**Hlx – H2.0-like homeobox protein, Mus musculus [Q61670]**

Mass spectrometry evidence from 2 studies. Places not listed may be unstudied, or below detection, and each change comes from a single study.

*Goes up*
• CpG vs mock — MutuDC dendritic cell line from mouse — quantified only in CpG (n=3)

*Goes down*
• Ctu1 knockout vs control, both with 50 nM rapamycin — mouse EPP2 pancreatic cancer cells with doxycycline-induced Cas9 — 1.6× (n=5)
• Elp3 knockout vs control, both with 50 nM rapamycin — mouse EPP2 pancreatic cancer cells with doxycycline-induced Cas9 — 2.4× (n=5)